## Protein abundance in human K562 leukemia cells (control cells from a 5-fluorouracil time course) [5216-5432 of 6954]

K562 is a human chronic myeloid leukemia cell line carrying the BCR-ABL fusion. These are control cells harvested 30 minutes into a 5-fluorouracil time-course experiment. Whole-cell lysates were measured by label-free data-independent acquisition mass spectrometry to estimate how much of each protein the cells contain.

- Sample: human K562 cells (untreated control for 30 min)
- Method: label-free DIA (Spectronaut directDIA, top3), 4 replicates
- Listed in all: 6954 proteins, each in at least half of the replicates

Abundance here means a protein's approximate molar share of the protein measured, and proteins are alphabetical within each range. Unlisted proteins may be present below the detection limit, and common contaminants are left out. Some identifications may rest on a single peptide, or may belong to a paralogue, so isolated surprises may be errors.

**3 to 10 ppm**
Gene name,Protein name
ACAD8,"Isobutyryl-CoA dehydrogenase, mitochondrial"
ACSF2,"Medium-chain acyl-CoA ligase ACSF2, mitochondrial"
ADSS1,Adenylosuccinate synthetase isozyme 1
AKT2,RAC-beta serine/threonine-protein kinase
ALG6,"Dolichyl pyrophosphate Man9GlcNAc2 alpha-1,3-glucosyltransferase"
ALKBH8,tRNA (carboxymethyluridine(34)-5-O)-methyltransferase ALKBH8
ANKRD10,Ankyrin repeat domain-containing protein 10
AP5Z1,AP-5 complex subunit zeta-1
APC,Adenomatous polyposis coli protein
AQP3,Aquaporin-3
ARHGAP5,Rho GTPase-activating protein 5
ARMH1,Armadillo-like helical domain containing protein 1
ARSB,Arylsulfatase B
ARVCF,Splicing regulator ARVCF
ATG101,Autophagy-related protein 101
ATRN,Attractin
BCAS3,BCAS3 microtubule associated cell migration factor
BCOR,BCL-6 corepressor
BCORL1,BCL-6 corepressor-like protein 1
BIRC2,Baculoviral IAP repeat-containing protein 2
BLTP3A,Bridge-like lipid transfer protein family member 3A
BORCS5,BLOC-1-related complex subunit 5
C1GALT1,Glycoprotein-N-acetylgalactosamine 3-beta-galactosyltransferase 1
C2orf76,UPF0538 protein C2orf76
CAAP1,Caspase activity and apoptosis inhibitor 1
CABIN1,Calcineurin-binding protein cabin-1
CACNA1D,Voltage-dependent L-type calcium channel subunit alpha-1D
CARNMT1,Carnosine N-methyltransferase
CCDC91,Coiled-coil domain-containing protein 91
CCNT2,Cyclin-T2
CCNY,Cyclin-Y
CDCA2,Cell division cycle-associated protein 2
CEP95,Centrosomal protein of 95 kDa
CETN2,Centrin-2
CHDH,"Choline dehydrogenase, mitochondrial"
CISH,Cytokine-inducible SH2-containing protein
CLEC2B,C-type lectin domain family 2 member B
CLK3,Dual specificity protein kinase CLK3
CNNM3,Metal transporter CNNM3
CNNM4,Metal transporter CNNM4
CNOT4,CCR4-NOT transcription complex subunit 4
COQ3,"Ubiquinone biosynthesis O-methyltransferase, mitochondrial"
COQ6,"Ubiquinone biosynthesis monooxygenase COQ6, mitochondrial"
CPEB4,Cytoplasmic polyadenylation element-binding protein 4
CRYL1,Lambda-crystallin homolog
DHX40,Probable ATP-dependent RNA helicase DHX40
DST,Dystonin
DUS1L,tRNA-dihydrouridine(16/17) synthase [NAD(P)(+)]-like
EIF5A2,Eukaryotic translation initiation factor 5A-2
ELF1,ETS-related transcription factor Elf-1
ERCC5,DNA excision repair protein ERCC-5
ERGIC2,Endoplasmic reticulum-Golgi intermediate compartment protein 2
FAHD2B,"Oxaloacetate tautomerase FAHD2B, mitochondrial"
FAM117A,Protein FAM117A
FAM133B/FAM133A,Protein FAM133B
FAM32A,Protein FAM32A
FAM8A1,Protein FAM8A1
FCHO2,F-BAR domain only protein 2
FGFR1/FGFR4/FGFR3,Fibroblast growth factor receptor 1
GEMIN8,Gem-associated protein 8
GGA3,ADP-ribosylation factor-binding protein GGA3
GGCX,Vitamin K-dependent gamma-carboxylase
GIT1,ARF GTPase-activating protein GIT1
GXYLT1,Glucoside xylosyltransferase 1
H1-6,Histone H1t
HACL1,2-hydroxyacyl-CoA lyase 1
HAUS7,HAUS augmin-like complex subunit 7
HDDC3,"Guanosine-3',5'-bis(diphosphate) 3'-pyrophosphohydrolase MESH1"
HEBP1,Heme-binding protein 1
HECTD1,E3 ubiquitin-protein ligase HECTD1
HGF,Hepatocyte growth factor
HINT3,Adenosine 5'-monophosphoramidase HINT3
HJURP,Holliday junction recognition protein
HSP90AA5P,Putative heat shock protein HSP 90-alpha A5
ICAM2,Intercellular adhesion molecule 2
IFIH1,Interferon-induced helicase C domain-containing protein 1
IGF1R,Insulin-like growth factor 1 receptor
IQGAP3,Ras GTPase-activating-like protein IQGAP3
ISCA1,"Iron-sulfur cluster assembly 1 homolog, mitochondrial"
KCTD21/KCTD1,BTB/POZ domain-containing protein KCTD21
KIF20A,Kinesin-like protein KIF20A
KTI12,Protein KTI12 homolog
L3HYPDH,Trans-3-hydroxy-L-proline dehydratase
LRCH3,DISP complex protein LRCH3
LZTFL1,Leucine zipper transcription factor-like protein 1
LZTR1,Leucine-zipper-like transcriptional regulator 1
MALSU1,Mitochondrial assembly of ribosomal large subunit protein 1
MAPDA,N6-Methyl-AMP deaminase
MED19,Mediator of RNA polymerase II transcription subunit 19
MED25,Mediator of RNA polymerase II transcription subunit 25
MED29,Mediator of RNA polymerase II transcription subunit 29
MGAT1,"Alpha-1,3-mannosyl-glycoprotein 2-beta-N-acetylglucosaminyltransferase"
MICAL2,[F-actin]-monooxygenase MICAL2
MICALL2,MICAL-like protein 2
MIF4GD,MIF4G domain-containing protein
MIS18A,Protein Mis18-alpha
MORC1,MORC family CW-type zinc finger protein 1
MRPL32,Large ribosomal subunit protein bL32m
MRPL55,Large ribosomal subunit protein mL55
MTFR2,Mitochondrial fission regulator 2
MTIF3,"Translation initiation factor IF-3, mitochondrial"
MTM1,Myotubularin
MTRR,Methionine synthase reductase
MXRA8,Matrix remodeling-associated protein 8
NAP1L5,Nucleosome assembly protein 1-like 5
NCOA1,Nuclear receptor coactivator 1
NDUFC1,"NADH dehydrogenase [ubiquinone] 1 subunit C1, mitochondrial"
NEMP1,Nuclear envelope integral membrane protein 1
NFATC3,"Nuclear factor of activated T-cells, cytoplasmic 3"
NFXL1,NF-X1-type zinc finger protein NFXL1
NFYA,Nuclear transcription factor Y subunit alpha
NMU,Neuromedin-U
NUDT12,NAD-capped RNA hydrolase NUDT12
NUP42,Nucleoporin NUP42
OCRL,Inositol polyphosphate 5-phosphatase OCRL
OSMR,Oncostatin-M-specific receptor subunit beta
OTUD7B,OTU domain-containing protein 7B
PARP12,Protein mono-ADP-ribosyltransferase PARP12
PAX6,Paired box protein Pax-6
PDCD2,Programmed cell death protein 2
PET100,"Protein PET100 homolog, mitochondrial"
PIGH,Phosphatidylinositol N-acetylglucosaminyltransferase subunit H
PIK3CA,"Phosphatidylinositol 4,5-bisphosphate 3-kinase catalytic subunit alpha isoform"
PIK3R2,Phosphatidylinositol 3-kinase regulatory subunit beta
PKN3,Serine/threonine-protein kinase N3
PM20D2,Xaa-Arg dipeptidase
POLR2D,DNA-directed RNA polymerase II subunit RPB4
PPFIBP1,Liprin-beta-1
PPP2CB,Serine/threonine-protein phosphatase 2A catalytic subunit beta isoform
PPP3R1,Calcineurin subunit B type 1
PRKCQ,Protein kinase C theta type
PRMT7,Protein arginine N-methyltransferase 7
PRPF18,Pre-mRNA-splicing factor 18
PTPRA,Receptor-type tyrosine-protein phosphatase alpha
PUS3,tRNA pseudouridine(38/39) synthase
QSOX2,Sulfhydryl oxidase 2
RAD51,DNA repair protein RAD51 homolog 1
RAF1,RAF proto-oncogene serine/threonine-protein kinase
RAI14,Ankycorbin
RASA1,Ras GTPase-activating protein 1
RFX1,MHC class II regulatory factor RFX1
RFX3,Transcription factor RFX3
RHPN2,Rhophilin-2
RIPK2,Receptor-interacting serine/threonine-protein kinase 2
RP9,Retinitis pigmentosa 9 protein
RPP40,Ribonuclease P protein subunit p40
RRP36,Ribosomal RNA processing protein 36 homolog
S100A8,Protein S100-A8
SDE2,Splicing regulator SDE2
SEC11C,Signal peptidase complex catalytic subunit SEC11C
SELENOS,Selenoprotein S
SELENOT,Thioredoxin reductase-like selenoprotein T
SERPINF1,Pigment epithelium-derived factor
SETDB1,Histone-lysine N-methyltransferase SETDB1
SFXN2,Sideroflexin-2
SGPL1,Sphingosine-1-phosphate lyase 1
SIRT1,NAD-dependent protein deacetylase sirtuin-1
SLC30A6,Zinc transporter 6
SLC4A2,Anion exchange protein 2
SLC5A3,Sodium/myo-inositol cotransporter
SLC67A1,Solute carrier family 67 member A1
SLC7A6OS,Probable RNA polymerase II nuclear localization protein SLC7A6OS
SNRNP48,U11/U12 small nuclear ribonucleoprotein 48 kDa protein
SNX14,Sorting nexin-14
SNX24,Sorting nexin-24
SP3,Transcription factor Sp3
SPTBN4,"Spectrin beta chain, non-erythrocytic 4"
STAR,"Steroidogenic acute regulatory protein, mitochondrial"
STARD3,StAR-related lipid transfer protein 3
STARD3NL,STARD3 N-terminal-like protein
STK11,Serine/threonine-protein kinase STK11
STK17A,Serine/threonine-protein kinase 17A
TANC1,Protein TANC1
TAX1BP3,Tax1-binding protein 3
TBC1D22B,TBC1 domain family member 22B
TFAP4,Transcription factor AP-4
TGFBR1,TGF-beta receptor type-1
TM2D1,TM2 domain-containing protein 1
TM9SF1,Transmembrane 9 superfamily member 1
TMCO6,Transmembrane and coiled-coil domain-containing protein 6
TMEM201,Transmembrane protein 201
TMEM208,Transmembrane protein 208
TMEM256,Transmembrane protein 256
TMEM65,Transmembrane protein 65
TMTC3,Protein O-mannosyl-transferase TMTC3
TOGARAM2,TOG array regulator of axonemal microtubules protein 2
TRAPPC9,Trafficking protein particle complex subunit 9
TRIP4,Activating signal cointegrator 1
TSEN54,tRNA-splicing endonuclease subunit Sen54
TTC5,Tetratricopeptide repeat protein 5
UBE2F,NEDD8-conjugating enzyme UBE2F
UBE2G1,Ubiquitin-conjugating enzyme E2 G1
UBN2,Ubinuclein-2
UBR1,E3 ubiquitin-protein ligase UBR1
USP42,Ubiquitin carboxyl-terminal hydrolase 42
VMP1,Vacuole membrane protein 1
VPS41,Vacuolar protein sorting-associated protein 41 homolog
WAC,WW domain-containing adapter protein with coiled-coil
WDR20,WD repeat-containing protein 20
WDR59,GATOR2 complex protein WDR59
WDR7,WD repeat-containing protein 7
WDR73,Integrator complex assembly factor WDR73
WDR89,WD repeat-containing protein 89
WWP2,NEDD4-like E3 ubiquitin-protein ligase WWP2
XRCC3,DNA repair protein XRCC3
XYLB,Xylulose kinase
YBEY,Endoribonuclease YbeY
YIPF5,Protein YIPF5
ZBTB11,Zinc finger and BTB domain-containing protein 11
ZDHHC4,Palmitoyltransferase ZDHHC4
ZFAND6,AN1-type zinc finger protein 6
ZNF24,Zinc finger protein 24
ZNF385A,Zinc finger protein 385A
ZNF579,Zinc finger protein 579
ZNF609,Zinc finger protein 609
ZNFX1,NFX1-type zinc finger-containing protein 1
ZYG11B,Protein zyg-11 homolog B